# Small molecules in whole wild-type zebrafish larvae at 7 days post-fertilization (HILIC, negative ion mode)

Pools of whole wild-type AB zebrafish larvae were collected at 7 days post-fertilization, extracted in cold methanol-water and analysed by hydrophilic interaction chromatography with negative-ion mass spectrometry. Extracts were matched by protein content before analysis.

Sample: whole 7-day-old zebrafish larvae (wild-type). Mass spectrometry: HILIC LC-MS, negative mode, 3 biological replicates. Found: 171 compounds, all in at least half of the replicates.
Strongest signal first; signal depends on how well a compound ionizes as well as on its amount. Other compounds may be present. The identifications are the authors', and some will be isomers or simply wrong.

  Phosphorylcholine
  Choline
  LPE 18:0
  Uric acid
  ATP
  Glutamine
  FA 18:0
  Ascorbic acid
  Phosphocreatine
  FA 16:0
  Glutamic acid
  UDP-N-acetylglucosamine
  LPE 16:0
  Guanine
  Deoxycarnitine
  Arginine
  FA 18:1
  GABA
  Hypoxanthine
  PC 40:6
  Succinic acid
  UDP-glucose
  Phenylalanine
  Glycerophosphocholine
  CAR 3:0
  Proline
  dGDP
  UTP
  Glutathione disulfide
  Cyclic ADP-ribose
  Glucose 6-phosphate
  Leucine
  Glutaric acid
  PS 38:6
  PS 40:5
  Aminoisobutyric acid
  PE 38:6
  Adenosine
  LPE 18:1
  Fructose 6-phosphate
  Oxalic acid
  Dimethylarginine
  2-Hydroxyglutaric acid
  Serine
  Glycerophosphoethanolamine
  Leu-Pro
  Methionine
  PS 36:1
  PS 38:5
  CTP
  Hypotaurine
  Isoleucine
  Pyroglutamic acid
  2-Phosphoglyceric acid or 3-Phosphoglyceric acid
  CAR 4:0
  Valine
  Citrulline
  Stachydrine
  2-Hydroxybutyric acid
  Threonine
  N6,N6,N6-Trimethyllysine
  Fumaric acid
  Leucyl-Leucine
  Uridine
  N-Acetyl-2-aminoadipic acid
  Fructose 1,6-bisphosphate
  Gluconic acid
  Glycerol 2-phosphate or Glycerol 3-phosphate
  NADH
  3,4-Dihydroxybenzoic acid
  Cystathionine
  Indole-3-acrylic acid
  Norleucine
  CDP-ethanolamine
  Glycolaldehyde
  Azelaic acid
  FA 20:0
  trans-Aconitic acid
  IMP
  FA 20:2
  3-Hydroxybutyric acid
  Xanthine
  FA 12:0
  PE 40:5
  3-Hydroxy-3-methylglutaric acid
  Decanoic acid
  PS 36:4
  S-Adenosylmethionine
  Diethanolamine
  FA 14:0
  Sarcosine
  Xanthosine monophosphate
  N-Acetylserine
  Ornithine
  Ophthalmic acid
  Malonic acid
  NADPH
  Catechol
  Octanoic acid
  FA 8:0
  PE 40:7
  Disaccharide
  Sphingosine
  Suberic acid
  Uracil
  Ethylmalonic acid
  Dihydroxyacetone phosphate
  UDP
  Deoxyuridine
  FA 7:0;O
  LPE 20:4
  CAR 5:0;OH
  PS 34:2
  Cysteinylglycine
  Aspartylglucosamine
  PS 38:3
  Anserine
  Dihydroxymandelic acid
  Guanidoacetic acid
  dAMP
  Glucosamine 6-phosphate
  Pimelic acid
  N-Acetylasparagine
  CAR 4:0;OH
  Galacturonic acid
  GDP
  UMP
  Methylglutaric acid
  N,N-Dimethyllysine
  Pentitol
  CDP
  Quinolinic acid
  LPC 22:4
  N-Acetylornithine
  N-Acetylhexosamine sulfate
  Erythrose 4-phosphate
  N-Acetylglycine
  3-Amino-5-hydroxybenzoic acid
  Val-Phe
  2-Hydroxyphenylacetic acid
  Alanyltyrosine
  Homoarginine
  Methylguanine
  Pipecolic acid
  Hydroxyphenyllactic acid
  Imidazoleacetic acid
  Glu-Glu
  Deoxyguanosine
  S-Adenosylhomocysteine
  Taurocyamine
  2-Hydroxy-4-(methylthio)butanoic acid
  Glycerol cyclic phosphate
  Mesoxalic acid
  Succinyl-CoA
  dCMP
  Dihydrouracil
  ADP-ribose
  Deoxycytidine
  dTDP-glucose
  Adenylosuccinic acid
  5-Aminolevulinic acid | found in 2 of 3
  Xanthosine
  3,4-Dihydroxyphenylacetic acid | found in 2 of 3
  Indoxyl sulfate
  dATP
  N-Acetylcysteine
  Adenosine cyclic phosphate
  N-Acetylhexosamine
  N-Acetylglutamic acid
  Erythritol
  5-Methylcytosine | found in 2 of 3

Phosphorylcholine and choline lead, followed by lysophosphatidylethanolamines, free fatty acids 16:0 and 18:0, uric acid, ATP, glutamine and phosphocreatine. Phosphocreatine and ATP near the top reflect the energy-buffering system of larval muscle and nervous tissue.